# Rattus norvegicus Uba5 Ubiquitin-like modifier-activating enzyme 5

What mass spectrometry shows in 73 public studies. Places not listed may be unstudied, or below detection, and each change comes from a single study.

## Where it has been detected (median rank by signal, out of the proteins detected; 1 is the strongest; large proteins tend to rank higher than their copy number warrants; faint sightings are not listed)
- submandibular gland: no. 730 of 4700 (1 study)
- lateral septum: no. 860 of 3800 (1 study)
- NR8383 cells: no. 860 of 3700 (2 studies, 810 to 910)
- cerebellar white matter: no. 1000 of 4900 (1 study)
- medial prefrontal cortex: no. 1100 of 4500 (1 study)
- cerebellum molecular layer: no. 1200 of 5100 (1 study)
- spinal cord: no. 1200 of 5500 (4 studies, 1100 to 3100)
- cultured neuronal cells: no. 1300 of 6300 (1 study)
- PC12 cells: no. 1000 of 3600 (3 studies, 560 to 1400)
- INS-1E cells: no. 1800 of 10000 (1 study)
- spermatids: no. 1200 of 4200 (1 study)
- prostate: no. 1200 of 3900 (1 study)
- spermatocytes: no. 1300 of 4300 (1 study)
- hippocampus: no. 1600 of 4800 (7 studies, 1000 to 2000)
- NR8383 macrophages: no. 830 of 1300 (1 study)
- testis: no. 1300 of 3000 (4 studies, 1100 to 1900)
- brain: no. 1400 of 3300 (8 studies, middle half 1200 to 1800)
- lung: no. 1700 of 5100 (3 studies, 1400 to 2000)
- cortical neurons: no. 1700 of 4700 (1 study)
- bone marrow mesenchymal stromal cells: no. 2200 of 7300 (1 study)
- RCS cells: no. 1500 of 3400 (1 study)
- cardiac fibroblasts: no. 1400 of 2800 (1 study)
- kidney: no. 1900 of 5100 (5 studies, 1500 to 3200)
- liver: no. 1600 of 3400 (9 studies, middle half 1400 to 2000)
- trigeminal ganglion: no. 1900 of 4800 (1 study)
- spleen: no. 1400 of 2600 (1 study)
- primitive heart tube: no. 2400 of 7100 (1 study)
- frontal cortex: no. 2200 of 5800 (2 studies, 1900 to 2400)
- INS-1 832/13 cells: no. 1600 of 3200 (1 study)
- heart primordium: no. 2400 of 7200 (1 study)
- left atrium: no. 2200 of 5600 (1 study)
- skeletal muscle: no. 1700 of 3400 (1 study)
- neocortex: no. 1700 of 3300 (1 study)
- cardiomyocytes: no. 2000 of 4700 (2 studies, 1900 to 2200)
- heart: no. 2200 of 5500 (4 studies, 1500 to 3100)
- glomerulus: no. 2400 of 6200 (1 study)
- Sertoli cells: no. 2100 of 4400 (1 study)
- medial amygdala: no. 2100 of 4500 (1 study)
- cerebral cortex: no. 2000 of 3900 (1 study)
- right atrium: no. 2500 of 5700 (1 study)
- cardiomyocyte-neuron co-culture: no. 1700 of 2500 (1 study)
- right ventricle: no. 2500 of 5300 (1 study)
- left ventricle: no. 2600 of 5400 (1 study)
- INS-1 cells: no. 2500 of 5000 (1 study)
- neurointermediate lobe of pituitary: no. 3000 of 7400 (2 studies, 2600 to 3400)
- nucleus accumbens: no. 2800 of 5900 (2 studies, 1100 to 4500)
- oligodendrocyte precursor cells: no. 2200 of 3400 (1 study)
- thymus: no. 2300 of 3800 (1 study)
- astrocytes: no. 2300 of 3700 (1 study)
- heart left ventricle: no. 2300 of 3400 (3 studies, 1800 to 2400)
- kidney tubules: no. 3500 of 5900 (1 study)

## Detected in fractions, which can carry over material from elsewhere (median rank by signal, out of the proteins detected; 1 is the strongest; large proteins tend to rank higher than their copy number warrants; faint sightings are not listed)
- INS-1E cells, cytoplasm: no. 1000 of 6800 (1 study)

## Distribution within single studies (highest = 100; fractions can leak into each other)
- brain 100, testis 81, liver 78, lung 50, down to heart 21
- fractions of INS-1E cells: cytoplasm 100, whole 42, nucleus 3, membranes 3

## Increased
- angiotumoroids of primary rat breast tumor cells co-cultured with adipose-derived microvascular fragments in low-attachment culture vs spheroids of rat adipose-derived microvascular fragments grown in low-attachment culture; angiotumoroid (tumor cells plus microvascular fragments) vs microvascular fragment spheroid: 1.5× (n=4)

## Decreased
- colonic epithelial cells isolated from male Wistar Munich rats; bile acid diet (1% w/w, 10 days) vs control diet: 1.3× (n=5)

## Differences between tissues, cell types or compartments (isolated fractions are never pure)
- Rattus norvegicus; cardiac fibroblasts vs cardiomyocytes: 2.7× higher (n=3)
- Rattus norvegicus INS-1E cells; cytoplasm vs total lysate: 1.8× higher (n=3)
- Rattus norvegicus INS-1E cells; membrane fraction vs total lysate: 17× lower (n=3)
- Rattus norvegicus INS-1E cells; nucleus vs total lysate: 12× lower (n=3)
- Rattus norvegicus; testis vs kidney: 1.6× higher (n=4)